# Oryza sativa OJ1715_A07.14 (Putative ras-related protein)

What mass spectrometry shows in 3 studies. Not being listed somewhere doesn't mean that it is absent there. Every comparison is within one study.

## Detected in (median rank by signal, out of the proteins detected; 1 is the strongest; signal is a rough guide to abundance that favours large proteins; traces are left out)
leaf — rank 2800 of 9100 (2 studies, 2700 to 2800)
seed — rank 3300 of 6000 (1 study)

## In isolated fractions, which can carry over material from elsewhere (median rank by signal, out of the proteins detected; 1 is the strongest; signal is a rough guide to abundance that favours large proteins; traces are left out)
leaf sheath, plasma membrane — rank 570 of 1900 (1 study)